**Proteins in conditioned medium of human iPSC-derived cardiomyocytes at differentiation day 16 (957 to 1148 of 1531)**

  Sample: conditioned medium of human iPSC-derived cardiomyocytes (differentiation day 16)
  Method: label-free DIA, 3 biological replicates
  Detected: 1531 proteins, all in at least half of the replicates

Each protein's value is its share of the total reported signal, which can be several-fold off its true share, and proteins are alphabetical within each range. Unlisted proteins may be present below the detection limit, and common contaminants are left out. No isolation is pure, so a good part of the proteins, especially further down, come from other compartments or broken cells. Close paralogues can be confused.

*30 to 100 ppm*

| Gene | Protein id | Protein name | Known location |
| --- | --- | --- | --- |
| ACBD3 | Q9H3P7 | Golgi resident protein GCP60 | Golgi and mitochondrion |
| ACO2 | Q99798 | Aconitate hydratase, mitochondrial | mitochondrion |
| ADAM11 | O75078 | Disintegrin and metalloproteinase domain-containing protein 11 | presynaptic cell membrane and perikaryon |
| ADGRG6 | Q86SQ4 | Adhesion G-protein coupled receptor G6 | cell membrane |
| ADGRL1 | O94910 | Adhesion G protein-coupled receptor L1 | cell membrane and cell projection |
| ADH5 | P11766 | Alcohol dehydrogenase class-3 | cytoplasm |
| ADPRS | Q9NX46 | ADP-ribosylhydrolase ARH3 | nucleus and cytoplasm |
| AFDN | P55196 | Afadin | cell junction and adherens junction |
| AIFM1 | O95831 | Apoptosis-inducing factor 1, mitochondrial | mitochondrion and cytoplasm |
| ALAD | P13716 | Delta-aminolevulinic acid dehydratase | cytoplasm and cytosol |
| ANGPTL2 | Q9UKU9 | Angiopoietin-related protein 2 | secreted |
| ANGPTL8 | Q6UXH0 | Angiopoietin-like protein 8 | secreted |
| AP2S1 | P53680 | AP-2 complex subunit sigma | cell membrane and membrane |
| APOBEC2 | Q9Y235 | C->U-editing enzyme APOBEC-2 |  |
| ARPC1A | Q92747 | Actin-related protein 2/3 complex subunit 1A | cytoplasm and cytoskeleton |
| ARRB1 | P49407 | Beta-arrestin-1 | cytoplasm and nucleus |
| ASPH | Q12797 | Aspartyl/asparaginyl beta-hydroxylase | endoplasmic reticulum and sarcoplasmic reticulum membrane |
| ATIC | P31939 | Bifunctional purine biosynthesis protein ATIC | cytoplasm and cytosol |
| ATP6V1B2 | P21281 | V-type proton ATPase subunit B, brain isoform | apical cell membrane and melanosome |
| ATXN10 | Q9UBB4 | Ataxin-10 | cytoplasm and perinuclear region |
| BTF3L4 | Q96K17 | Transcription factor BTF3 homolog 4 |  |
| C1QTNF6 | Q9BXI9 | Complement C1q tumor necrosis factor-related protein 6 | secreted |
| C1RL | Q9NZP8 | Complement C1r subcomponent-like protein | secreted |
| CAST | P20810 | Calpastatin |  |
| CAVIN1 | Q6NZI2 | Caveolae-associated protein 1 | membrane and caveola |
| CCDC124 | Q96CT7 | Coiled-coil domain-containing protein 124 | cytoplasm and cytoskeleton |
| CD93 | Q9NPY3 | Complement component C1q receptor | cell membrane |
| CETN2 | P41208 | Centrin-2 | cytoplasm and cytoskeleton |
| CHST14 | Q8NCH0 | Carbohydrate sulfotransferase 14 | Golgi |
| CLNS1A | P54105 | Methylosome subunit pICln | cytoplasm and cytosol |
| COCH | O43405 | Cochlin | secreted and extracellular space |
| COL12A1 | Q99715 | Collagen alpha-1(XII) chain | secreted and extracellular space |
| COL26A1 | Q96A83 | Collagen alpha-1(XXVI) chain | secreted and extracellular space |
| COL6A3 | P12111 | Collagen alpha-3(VI) chain | secreted and extracellular space |
| COPB2 | P35606 | Coatomer subunit beta' | cytoplasm and cytosol |
| COPS5 | Q92905 | COP9 signalosome complex subunit 5 | cytoplasm and cytosol |
| CRTAC1 | Q9NQ79 | Cartilage acidic protein 1 | secreted and extracellular space |
| CTNNA1 | P35221 | Catenin alpha-1 | cytoplasm and cytoskeleton |
| CTSZ | Q9UBR2 | Cathepsin Z | lysosome |
| CXCL2 | P19875 | C-X-C motif chemokine 2 | secreted |
| DCTN1 | Q14203 | Dynactin subunit 1 | cytoplasm and cytoskeleton |
| DCTN3 | O75935 | Dynactin subunit 3 | cytoplasm and cytoskeleton |
| DEK | P35659 | Protein DEK | nucleus |
| DERA | Q9Y315 | Deoxyribose-phosphate aldolase | cytoplasm and cytoplasmic granule |
| DHX15 | O43143 | ATP-dependent RNA helicase DHX15 | nucleus and nucleolus |
| DNAJA1 | P31689 | DnaJ homolog subfamily A member 1 | membrane and cytoplasm |
| DNAJC8 | O75937 | DnaJ homolog subfamily C member 8 | nucleus |
| DNAJC9 | Q8WXX5 | DnaJ homolog subfamily C member 9 | nucleus and cytoplasm |
| DPY30 | Q9C005 | Protein dpy-30 homolog | nucleus and Golgi |
| DYNC1I2 | Q13409 | Cytoplasmic dynein 1 intermediate chain 2 | cytoplasm and cytoskeleton |
| EDN1 | P05305 | Endothelin-1 | secreted |
| EIF5B | O60841 | Eukaryotic translation initiation factor 5B | cytoplasm |
| ELAVL1 | Q15717 | ELAV-like protein 1 | cytoplasm and nucleus |
| ELOC | Q15369 | Elongin-C | nucleus |
| ENAH | Q8N8S7 | Protein enabled homolog | cytoplasm and cytoskeleton |
| ENTPD6 | O75354 | Ectonucleoside triphosphate diphosphohydrolase 6 | Golgi and secreted |
| FAM20C | Q8IXL6 | Extracellular serine/threonine protein kinase FAM20C | Golgi and secreted |
| FBP1 | P09467 | Fructose-1,6-bisphosphatase 1 |  |
| FKBP10 | Q96AY3 | Peptidyl-prolyl cis-trans isomerase FKBP10 | endoplasmic reticulum |
| FNTA | P49354 | Protein farnesyltransferase/geranylgeranyltransferase type-1 subunit alpha |  |
| GALNT5 | Q7Z7M9 | Polypeptide N-acetylgalactosaminyltransferase 5 | Golgi |
| GAMT | Q14353 | Guanidinoacetate N-methyltransferase |  |
| GLA | P06280 | Alpha-galactosidase A | lysosome |
| GLG1 | Q92896 | Golgi apparatus protein 1 | Golgi and cytoplasm |
| GNAI2 | P04899 | Guanine nucleotide-binding protein G(i) subunit alpha-2 | cytoplasm and cytoskeleton |
| GPC4 | O75487 | Glypican-4 | cell membrane and secreted |
| GSR | P00390 | Glutathione reductase, mitochondrial | mitochondrion and cytoplasm |
| GSTM3 | P21266 | Glutathione S-transferase Mu 3 | cytoplasm |
| GUSB | P08236 | Beta-glucuronidase | lysosome |
| HADH | Q16836 | Hydroxyacyl-coenzyme A dehydrogenase, mitochondrial | mitochondrion |
| HNRNPF | P52597 | Heterogeneous nuclear ribonucleoprotein F | nucleus and nucleoplasm |
| HNRNPL | P14866 | Heterogeneous nuclear ribonucleoprotein L | nucleus and nucleoplasm |
| HNRNPM | P52272 | Heterogeneous nuclear ribonucleoprotein M | nucleus and nucleolus |
| HNRNPUL2 | Q1KMD3 | Heterogeneous nuclear ribonucleoprotein U-like protein 2 | nucleus |
| HSD17B4 | P51659 | Peroxisomal multifunctional enzyme type 2 | peroxisome |
| HSPA9 | P38646 | Stress-70 protein, mitochondrial | mitochondrion and nucleus |
| HSPB7 | Q9UBY9 | Heat shock protein beta-7 | cytoplasm and nucleus |
| HYOU1 | Q9Y4L1 | Hypoxia up-regulated protein 1 | endoplasmic reticulum |
| IDH2 | P48735 | Isocitrate dehydrogenase [NADP], mitochondrial | mitochondrion |
| IGSF3 | O75054 | Immunoglobulin superfamily member 3 | membrane |
| IMPDH2 | P12268 | Inosine-5'-monophosphate dehydrogenase 2 | cytoplasm and nucleus |
| IPO5 | O00410 | Importin-5 | cytoplasm and nucleus |
| IRGQ | Q8WZA9 | Immunity-related GTPase family Q protein | lysosome and cytoplasmic vesicle |
| IST1 | P53990 | IST1 homolog | cytoplasmic vesicle and cytoplasm |
| ITGA5 | P08648 | Integrin alpha-5 | cell membrane and cell junction |
| ITGAV | P06756 | Integrin alpha-V | cell membrane and cell junction |
| ITGB1BP2 | Q9UKP3 | Integrin beta-1-binding protein 2 |  |
| JPT2 | Q9H910 | Jupiter microtubule associated homolog 2 | cytoplasm and nucleus |
| JUP | P14923 | Junction plakoglobin | cell junction and adherens junction |
| KHSRP | Q92945 | Far upstream element-binding protein 2 | nucleus and cytoplasm |
| LGALS3 | P17931 | Galectin-3 | cytoplasm and nucleus |
| LIPA | P38571 | Lysosomal acid lipase/cholesteryl ester hydrolase | lysosome |
| LRP6 | O75581 | Low-density lipoprotein receptor-related protein 6 | cell membrane and endoplasmic reticulum |
| LRRC47 | Q8N1G4 | Leucine-rich repeat-containing protein 47 |  |
| LSM2 | Q9Y333 | U6 snRNA-associated Sm-like protein LSm2 | nucleus |
| LSM8 | O95777 | U6 snRNA-associated Sm-like protein LSm8 | nucleus |
| MAN2B1 | O00754 | Lysosomal alpha-mannosidase | lysosome |
| MAT2B | Q9NZL9 | Methionine adenosyltransferase 2 subunit beta |  |
| MET | P08581 | Hepatocyte growth factor receptor | membrane and secreted |
| MOXD1 | Q6UVY6 | DBH-like monooxygenase protein 1 | endoplasmic reticulum |
| MTDH | Q86UE4 | Protein LYRIC | endoplasmic reticulum and nucleus |
| MXRA8 | Q9BRK3 | Matrix remodeling-associated protein 8 | cell membrane and cell junction |
| MYCBP | Q99417 | c-Myc-binding protein | cytoplasm and nucleus |
| NAA20 | P61599 | N-alpha-acetyltransferase 20 | cytoplasm and nucleus |
| NRXN1 | Q9ULB1 | Neurexin-1 | presynaptic cell membrane |
| NXN | Q6DKJ4 | Nucleoredoxin | cytoplasm and cytosol |
| P3H1 | Q32P28 | Prolyl 3-hydroxylase 1 | endoplasmic reticulum and secreted |
| PAFAH1B1 | P43034 | Platelet-activating factor acetylhydrolase IB subunit beta | cytoplasm and cytoskeleton |
| PAFAH1B3 | Q15102 | Platelet-activating factor acetylhydrolase IB subunit alpha1 | cytoplasm |
| PAK1 | Q13153 | Serine/threonine-protein kinase PAK 1 | cytoplasm and cell junction |
| PCDH20 | Q8N6Y1 | Protocadherin-20 | cell membrane |
| PCOLCE2 | Q9UKZ9 | Procollagen C-endopeptidase enhancer 2 | secreted |
| PCSK5 | Q92824 | Proprotein convertase subtilisin/kexin type 5 | secreted and endomembrane system |
| PDCD10 | Q9BUL8 | Programmed cell death protein 10 | cytoplasm and Golgi |
| PDCD6IP | Q8WUM4 | Programmed cell death 6-interacting protein | cytoplasm and cytosol |
| PDGFC | Q9NRA1 | Platelet-derived growth factor C | cytoplasm and cytosol |
| PDZK1 | Q5T2W1 | Na(+)/H(+) exchange regulatory cofactor NHE-RF3 | membrane and cell membrane |
| PEBP1 | P30086 | Phosphatidylethanolamine-binding protein 1 | cytoplasm |
| PLAT | P00750 | Tissue-type plasminogen activator | secreted and extracellular space |
| PLEC | Q15149 | Plectin | cytoplasm and cytoskeleton |
| PLOD1 | Q02809 | Procollagen-lysine,2-oxoglutarate 5-dioxygenase 1 | rough endoplasmic reticulum membrane |
| PLVAP | Q9BX97 | Plasmalemma vesicle-associated protein | cell membrane and membrane |
| POLR2G | P62487 | DNA-directed RNA polymerase II subunit RPB7 | nucleus |
| PPM1G | O15355 | Protein phosphatase 1G | cytoplasm and membrane |
| PPME1 | Q9Y570 | Protein phosphatase methylesterase 1 |  |
| PPP1R12A | O14974 | Protein phosphatase 1 regulatory subunit 12A | cytoplasm and cytoskeleton |
| PPP2R2A | P63151 | Serine/threonine-protein phosphatase 2A 55 kDa regulatory subunit B alpha isoform |  |
| PPP5C | P53041 | Serine/threonine-protein phosphatase 5 | nucleus and cytoplasm |
| PRAP1 | Q96NZ9 | Proline-rich acidic protein 1 | secreted and endoplasmic reticulum |
| PRDX5 | P30044 | Peroxiredoxin-5, mitochondrial | mitochondrion and cytoplasm |
| PRKAR2A | P13861 | cAMP-dependent protein kinase type II-alpha regulatory subunit | cytoplasm and cell membrane |
| PRNP | P04156 | Major prion protein | cell membrane and Golgi |
| PSMC1 | P62191 | 26S proteasome regulatory subunit 4 | cytoplasm and nucleus |
| PSMC3 | P17980 | 26S proteasome regulatory subunit 6A | cytoplasm and nucleus |
| PSMC5 | P62195 | 26S proteasome regulatory subunit 8 | cytoplasm and nucleus |
| PSMD13 | Q9UNM6 | 26S proteasome non-ATPase regulatory subunit 13 |  |
| PSMD7 | P51665 | 26S proteasome non-ATPase regulatory subunit 7 |  |
| PSME3 | P61289 | Proteasome activator complex subunit 3 | nucleus and cytoplasm |
| PTPRM | P28827 | Receptor-type tyrosine-protein phosphatase mu | cell membrane |
| PTPRZ1 | P23471 | Receptor-type tyrosine-protein phosphatase zeta | cell membrane and secreted |
| PTX3 | P26022 | Pentraxin-related protein PTX3 | secreted |
| QKI | Q96PU8 | KH domain-containing RNA-binding protein QKI | nucleus and cytoplasm |
| RAB21 | Q9UL25 | Ras-related protein Rab-21 | endoplasmic reticulum and Golgi |
| RAB2A | P61019 | Ras-related protein Rab-2A | endoplasmic reticulum and melanosome |
| RAB7A | P51149 | Ras-related protein Rab-7a | cytoplasmic vesicle and phagosome membrane |
| RAD23B | P54727 | UV excision repair protein RAD23 homolog B | nucleus and cytoplasm |
| RANBP3 | Q9H6Z4 | Ran-binding protein 3 | cytoplasm and nucleus |
| RO60 | P10155 | RNA-binding protein RO60 | cytoplasm |
| RPA1 | P27694 | Replication protein A 70 kDa DNA-binding subunit | nucleus and pml body |
| RPL10A | P62906 | Large ribosomal subunit protein uL1 | cytoplasm |
| RPL18 | Q07020 | Large ribosomal subunit protein eL18 | cytoplasm and cytosol |
| RPL6 | Q02878 | Large ribosomal subunit protein eL6 | cytoplasm and cytosol |
| RPS13 | P62277 | Small ribosomal subunit protein uS15 | cytoplasm and nucleus |
| RPS21 | P63220 | Small ribosomal subunit protein eS21 | cytoplasm and cytosol |
| RPS25 | P62851 | Small ribosomal subunit protein eS25 | cytoplasm |
| RRBP1 | Q9P2E9 | Ribosome-binding protein 1 | endoplasmic reticulum |
| S100A10 | P60903 | Protein S100-A10 |  |
| SAE1 | Q9UBE0 | SUMO-activating enzyme subunit 1 | nucleus |
| SBDS | Q9Y3A5 | Ribosome maturation protein SBDS | cytoplasm and nucleus |
| SEMA3D | O95025 | Semaphorin-3D | secreted |
| SERPINA11 | Q86U17 | Serpin A11 | secreted |
| SMPDL3B | Q92485 | Acid sphingomyelinase-like phosphodiesterase 3b | secreted and cell membrane |
| SNRNP200 | O75643 | U5 small nuclear ribonucleoprotein 200 kDa helicase | nucleus |
| SRSF1 | Q07955 | Serine/arginine-rich splicing factor 1 | cytoplasm and nucleus |
| ST8SIA2 | Q92186 | Alpha-2,8-sialyltransferase 8B | Golgi and secreted |
| SUSD5 | O60279 | Sushi domain-containing protein 5 | membrane |
| TBCB | Q99426 | Tubulin-folding cofactor B | cytoplasm and cytoskeleton |
| TCP1 | P17987 | T-complex protein 1 subunit alpha | cytoplasm and cytosol |
| TES | Q9UGI8 | Testin | cytoplasm and cell junction |
| TIE1 | P35590 | Tyrosine-protein kinase receptor Tie-1 | cell membrane |
| TJP1 | Q07157 | Tight junction protein 1 | cell membrane and cell junction |
| TLN1 | Q9Y490 | Talin-1 | cell projection and ruffle membrane |
| TMED4 | Q7Z7H5 | Transmembrane emp24 domain-containing protein 4 | endoplasmic reticulum |
| TMOD1 | P28289 | Tropomodulin-1 | cytoplasm and cytoskeleton |
| TRIM28 | Q13263 | Transcription intermediary factor 1-beta | nucleus |
| TSN | Q15631 | Translin | cytoplasm and nucleus |
| TSPAN9 | O75954 | Tetraspanin-9 | membrane |
| TUBB6 | Q9BUF5 | Tubulin beta-6 chain | cytoplasm and cytoskeleton |
| TWF2 | Q6IBS0 | Twinfilin-2 | cytoplasm and cytoskeleton |
| UBA1 | P22314 | Ubiquitin-like modifier-activating enzyme 1 | cytoplasm and mitochondrion |
| UBE2A | P49459 | Ubiquitin-conjugating enzyme E2 A | late endosome and lysosome |
| UBE2H | P62256 | Ubiquitin-conjugating enzyme E2 H |  |
| UBLCP1 | Q8WVY7 | Ubiquitin-like domain-containing CTD phosphatase 1 | nucleus |
| UCHL1 | P09936 | Ubiquitin carboxyl-terminal hydrolase isozyme L1 | cytoplasm and endoplasmic reticulum |
| UFD1 | Q92890 | Ubiquitin recognition factor in ER-associated degradation protein 1 | nucleus and cytoplasm |
| VAT1L | Q9HCJ6 | Synaptic vesicle membrane protein VAT-1 homolog-like |  |
| VPS28 | Q9UK41 | Vacuolar protein sorting-associated protein 28 homolog | cell membrane and late endosome membrane |
| VTA1 | Q9NP79 | Vacuolar protein sorting-associated protein VTA1 homolog | cytoplasm and endosome membrane |
| WFIKKN2 | Q8TEU8 | WAP, Kazal, immunoglobulin, Kunitz and NTR domain-containing protein 2 | secreted |
| XPNPEP1 | Q9NQW7 | Xaa-Pro aminopeptidase 1 | cytoplasm and cytosol |
| YBX3 | P16989 | Y-box-binding protein 3 | cytoplasm and nucleus |
| ZYX | Q15942 | Zyxin | cytoplasm and cytoskeleton |